Human dedifferentiated liposarcoma versus undifferentiated pleomorphic sarcoma: FFPE tumour proteome

Formalin-fixed, paraffin-embedded primary tumours resected from patients with dedifferentiated liposarcoma (DDLPS) were compared with tumours from patients with undifferentiated pleomorphic sarcoma (UPS), using SWATH mass spectrometry. DDLPS is a liposarcoma, typically with MDM2 amplification, that has progressed to a non-lipogenic high-grade component. That component often looks like UPS under the microscope.

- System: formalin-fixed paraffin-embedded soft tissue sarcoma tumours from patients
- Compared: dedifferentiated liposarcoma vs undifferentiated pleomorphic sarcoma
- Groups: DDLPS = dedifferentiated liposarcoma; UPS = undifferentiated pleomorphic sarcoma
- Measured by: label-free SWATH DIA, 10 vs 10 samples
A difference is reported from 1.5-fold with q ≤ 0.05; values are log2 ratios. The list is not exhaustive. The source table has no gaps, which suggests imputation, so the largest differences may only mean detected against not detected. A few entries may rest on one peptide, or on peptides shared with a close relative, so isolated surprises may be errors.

Of 2921 proteins compared, none was higher and 1 lower in “DDLPS” than in “UPS”.

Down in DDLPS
- NAPA [P54920]	-0.8, 10/10 agree

Few proteins passed the test between these two tumour types; one retained difference is a modest decrease of alpha-SNAP (NAPA) in dedifferentiated liposarcoma. This is consistent with their close histological resemblance.